Glycine max CBP Putative calmodulin-binding protein

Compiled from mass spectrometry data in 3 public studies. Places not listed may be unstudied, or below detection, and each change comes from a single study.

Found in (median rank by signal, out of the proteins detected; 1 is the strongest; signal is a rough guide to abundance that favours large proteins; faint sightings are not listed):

  seed  no. 620 of 3500 (1 study)
  alternative protein food  no. 820 of 4300 (1 study)
  leaf  no. 1000 of 1900 (1 study)